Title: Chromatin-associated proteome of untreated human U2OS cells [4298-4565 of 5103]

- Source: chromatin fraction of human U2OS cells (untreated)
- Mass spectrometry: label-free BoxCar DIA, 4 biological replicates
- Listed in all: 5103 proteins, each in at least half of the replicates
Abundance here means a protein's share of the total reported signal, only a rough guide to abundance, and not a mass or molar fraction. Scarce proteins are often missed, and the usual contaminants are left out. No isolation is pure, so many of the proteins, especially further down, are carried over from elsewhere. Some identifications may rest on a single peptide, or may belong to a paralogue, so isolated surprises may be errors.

gene_name	amount (ppm)	known_location
CDH11	5	cell membrane
COMT	5	cytoplasm and cell membrane
PSMC3IP	5	nucleus
CSNK1G3	5	cytoplasm
MICU2	5	mitochondrion
JARID2	5	nucleus
POLD4	5	nucleus
ANXA3	5	
SEC61A2	5	endoplasmic reticulum
PAM	5	cytoplasmic vesicle and secretory vesicle membrane
RAD54L2	5	nucleus
CD82	5	cell membrane and cytoplasmic vesicle
NDUFAF5	5	mitochondrion
UBAP2	5	nucleus and chromosome
KDM6B	5	nucleus
SRP19	5	cytoplasm and nucleus
ABCC4	5	basolateral cell membrane and apical cell membrane
ZNF446	5	nucleus
MARK3	4.9	cell membrane and cell projection
CHIC2	4.9	cell membrane and cytoplasmic vesicle
LAMA2	4.9	secreted and extracellular space
AKAP11	4.9	cytoplasm and cytoskeleton
CDPF1	4.9	
FANCM	4.9	nucleus
SNAPIN	4.9	membrane and cytoplasm
RRM2B	4.9	cytoplasm and nucleus
STX6	4.9	Golgi and recycling endosome membrane
CROCC	4.9	cytoplasm and cytoskeleton
TRIM58	4.9	
FMNL1	4.9	cytoplasm and cell membrane
APOL2	4.9	cytoplasm
VPS26A/VPS26B	4.9	cytoplasm and endosome membrane
HMGN1	4.9	nucleus and cytoplasm
NAB2	4.9	nucleus
NCAM1	4.8	cell membrane and secreted
VARS2	4.8	mitochondrion
ZNRD2	4.8	cytoplasm
CRIM1	4.8	secreted and cell membrane
PBDC1	4.8	
ANKRD28	4.8	nucleus and nucleoplasm
SUMO3/SUMO2/SUMO4	4.8	cytoplasm and nucleus
S100A9	4.8	secreted and cytoplasm
RIOK1	4.8	cytoplasm and cytosol
ASAP2/ASAP1	4.8	cytoplasm and Golgi
TFCP2L1	4.8	nucleus
MTHFS	4.8	cytoplasm
HYCC1	4.8	cytoplasm and cytosol
PAFAH1B2	4.8	cytoplasm
ICE2	4.8	nucleus
SKA1	4.8	cytoplasm and cytoskeleton
ZNF428	4.8	
GSE1	4.8	
PDLIM3	4.8	cytoplasm and myofibril
RNASEH2C	4.8	nucleus
BLTP3A	4.7	late endosome
DCTN2	4.7	cytoplasm and cytoskeleton
MTMR9	4.7	cytoplasm and cell projection
DNAJC19	4.7	mitochondrion
ZBTB11	4.7	nucleus and nucleolus
KDM3A	4.7	cytoplasm and nucleus
PLPP2	4.7	membrane and cell membrane
SETDB1	4.7	nucleus and cytoplasm
TRAPPC11	4.7	Golgi
PPME1	4.7	
ZNF518A	4.7	nucleus
GON4L	4.7	nucleus
POLDIP3	4.7	nucleus and cytoplasm
FN3KRP	4.7	
TBCE	4.7	cytoplasm and cytoskeleton
NOSIP	4.7	cytoplasm and nucleus
VPS28	4.7	cell membrane and late endosome membrane
RC3H1/RC3H2	4.7	cytoplasm and p-body
ZNF652	4.7	nucleus
PPP4R2	4.7	cytoplasm and cytoskeleton
AGGF1	4.7	cytoplasm and secreted
KIF1C/KIF1B	4.7	cytoplasm and cytoskeleton
ARHGAP21	4.6	Golgi and cell junction
ESPL1	4.6	cytoplasm and nucleus
RPS6KA1	4.6	nucleus and cytoplasm
NFXL1	4.6	membrane
ABHD11	4.6	mitochondrion
MYO5A	4.6	
PXN	4.6	cytoplasm and cytoskeleton
PIGK	4.6	endoplasmic reticulum
PEX16	4.6	peroxisome
CEP290	4.6	cytoplasm and cytoskeleton
IPPK	4.6	cytoplasm and nucleus
B3GALT6	4.6	Golgi
ZNF669	4.6	nucleus
DSP	4.6	cell junction and desmosome
SUFU	4.6	cytoplasm and nucleus
SORT1	4.6	Golgi and endosome membrane
PSME1	4.6	
LZTS3	4.6	synapse and postsynaptic density
CPT2	4.6	mitochondrion
TRABD	4.5	
FOXJ2	4.5	nucleus
ADGRB1	4.5	cell membrane and cell projection
TRPS1	4.5	nucleus
PHETA1	4.5	early endosome and recycling endosome
ZNF581	4.5	nucleus
GAA	4.5	lysosome
HDHD5	4.5	
CHPF	4.5	Golgi and cytoplasm
RNF6	4.5	nucleus and cytoplasm
ZFHX4	4.5	nucleus
SMDT1	4.5	mitochondrion
WRAP73	4.5	cytoplasm and cytoskeleton
CDK11A	4.5	cytoplasm and nucleus
GLIPR1	4.5	membrane
MITD1	4.5	late endosome membrane and midbody
RUFY1	4.5	early endosome membrane
ZYG11B	4.4	cytoplasm
SLC35B2	4.4	Golgi
PEF1	4.4	cytoplasm and endoplasmic reticulum
SLC1A4	4.4	membrane and melanosome
TMEM63B	4.4	cell membrane and endoplasmic reticulum
S100PBP	4.4	nucleus
SLC7A1	4.4	cell membrane
POMT2	4.4	endoplasmic reticulum
USP5	4.4	cytoplasm and stress granule
RSPRY1	4.4	secreted
KIF1B	4.4	cytoplasm and cytoskeleton
NABP1	4.4	nucleus
IGF1R	4.4	cell membrane
MCCC1	4.4	mitochondrion
COMMD4	4.4	cytoplasm and nucleus
OAS3	4.4	cytoplasm and nucleus
CEP83	4.4	cytoplasm and cytoskeleton
MTMR12	4.4	cytoplasm and sarcoplasmic reticulum
ASCC2	4.4	nucleus
STN1	4.3	nucleus and chromosome
NCKIPSD	4.3	nucleus
MTMR10	4.3	
CEP41	4.3	cytoplasm and cytoskeleton
EFCAB5	4.3	
C17orf75	4.3	Golgi and cytoplasmic vesicle
WASHC2A/WASHC2C	4.3	early endosome membrane and cell membrane
CCBE1	4.3	secreted
ARID5B	4.3	nucleus
MTRF1L	4.3	mitochondrion
AGPAT1	4.3	endoplasmic reticulum
MTCL1	4.3	lateral cell membrane and apical cell membrane
KCTD3	4.3	cell membrane
ARHGEF39	4.2	cell membrane
GTF2B	4.2	nucleus and chromosome
GRIPAP1	4.2	early endosome membrane and recycling endosome membrane
CHCHD6	4.2	mitochondrion
XPO4	4.2	cytoplasm and nucleus
PRKCD	4.2	cytoplasm and perinuclear region
FIZ1	4.2	cytoplasm and nucleus
REXO2	4.2	mitochondrion and cytoplasm
ACAP2	4.2	cell membrane and endosome membrane
HMGA2	4.2	nucleus
EZH1	4.2	nucleus
CYRIB	4.2	membrane and mitochondrion
ZNF827	4.2	nucleus and chromosome
SETD9	4.2	
UBA6	4.2	
FDX1	4.2	mitochondrion
GOLPH3	4.1	Golgi and mitochondrion
NR2C1/NR2C2	4.1	nucleus and pml body
IL3RA	4.1	cell membrane
TULP3	4.1	nucleus and cell membrane
LMCD1	4.1	cytoplasm and nucleus
NDUFAF3	4.1	nucleus and mitochondrion
PSME4	4.1	cytoplasm and cytosol
PTPN23	4.1	nucleus and cytoplasm
ATP6V1H	4.1	cytoplasmic vesicle and clathrin-coated vesicle membrane
AEBP1	4.1	secreted and cytoplasm
RAD1	4.1	nucleus
METAP2	4.1	cytoplasm
MPP1	4.1	cell membrane and cell projection
HMCES	4.1	chromosome
PIGS	4.1	endoplasmic reticulum
DYNLT1	4.1	Golgi and cytoplasm
MMGT1	4.1	endoplasmic reticulum and Golgi
CAMTA1	4	nucleus and cytoplasm
OGG1	4	nucleus and nucleoplasm
VPS4A	4	late endosome membrane and midbody
BPNT2	4	Golgi
EPN3/EPN1	4	cytoplasm and perinuclear region
ITGB3BP	4	nucleus and chromosome
CC2D1A	4	cytoplasm and nucleus
CNOT11	4	cytoplasm and nucleus
MAP4K5	4	cytoplasm
C11orf98	4	
KDM4B	4	nucleus
AMMECR1L	4	
NASP	4	cytoplasm and nucleus
RIC8A	4	cytoplasm and cell cortex
TIPIN	4	cytoplasm and nucleus
RRP15	3.9	
NBPF6/NBPF4	3.9	cytoplasm
GFUS	3.9	
FAM171A1	3.9	cell membrane
PBX2	3.9	nucleus
ANKRD50	3.9	endosome
CIC	3.9	nucleus
CALB2	3.9	synapse and cell projection
PARG	3.9	nucleus and cytoplasm
EIF2B2	3.9	cytoplasm and cytosol
PDPK1	3.9	cytoplasm and nucleus
ERBB2/MAP3K9	3.9	cell membrane and cell projection
LOX	3.9	secreted and extracellular space
FBXO17	3.9	
DHRS7B	3.9	endoplasmic reticulum
TMX3	3.9	endoplasmic reticulum
SEMA4C	3.9	postsynaptic density membrane and cytoplasmic vesicle
TTC4	3.9	nucleus and nucleoplasm
BLOC1S5	3.8	
CAMSAP2	3.8	cytoplasm and cytoskeleton
ZFYVE19	3.8	cytoplasm and cytoskeleton
HMGN4	3.8	nucleus
SIRT7	3.8	nucleus and nucleolus
RALGAPA2	3.8	cytoplasm
ZNF146	3.8	nucleus
ZNFX1	3.8	mitochondrion and cytoplasm
PIAS4	3.8	nucleus and pml body
CCDC6	3.8	cytoplasm and cytoskeleton
LTN1	3.8	cytoplasm and cytosol
FIS1	3.8	mitochondrion and peroxisome
QSOX2	3.8	membrane and secreted
COL6A2	3.8	secreted and extracellular space
PPP4R3B/PPP4R3A	3.8	cytoplasm and cytoskeleton
PLAT	3.8	secreted and extracellular space
FASTKD3	3.7	mitochondrion
PCCA	3.7	mitochondrion
NEURL4	3.7	cytoplasm and cytoskeleton
TRIR	3.7	
DMAC2L	3.7	mitochondrion
NOVA2	3.7	nucleus
GPHN	3.7	postsynaptic cell membrane and cell membrane
NMT2	3.7	cytoplasm and membrane
RUNX3	3.7	nucleus and cytoplasm
TEP1	3.7	nucleus and chromosome
MSANTD3	3.7	
RABL6	3.7	cytoplasm and nucleus
H2BC5/H2BC14	3.7	nucleus and chromosome
MICAL3	3.7	cytoplasm and cell cortex
RICTOR	3.6	cell membrane and endoplasmic reticulum
CWC15	3.6	nucleus
RCN2	3.6	endoplasmic reticulum
MFF	3.6	mitochondrion and peroxisome
SNAP29	3.6	cytoplasm and Golgi
PNKD	3.6	cell membrane and mitochondrion
TXLNG	3.6	nucleus and cytoplasm
TMEM132A	3.6	Golgi and endoplasmic reticulum
TIPRL	3.6	cytoplasm
WDFY1	3.6	early endosome
ZNHIT2	3.6	
ARPIN	3.6	cell projection and lamellipodium
CREB5	3.6	nucleus
EIF2AK4	3.6	cytoplasm
KMT5A	3.6	nucleus and chromosome
SUCLG2	3.5	mitochondrion
KATNB1	3.5	cytoplasm and cytoskeleton
MTG2	3.5	mitochondrion
ZNF280B	3.5	nucleus
BECN1	3.5	cytoplasm and Golgi
ATP6AP1	3.5	endoplasmic reticulum and cytoplasmic vesicle
UBE4B	3.5	cytoplasm and nucleus
SPRED2	3.5	cell membrane and cytoplasmic vesicle
GLOD4	3.5	mitochondrion
ARHGEF11	3.5	cytoplasm and membrane
WDR5B	3.5	
ZNF142	3.4	nucleus
HAUS5	3.4	cytoplasm and cytoskeleton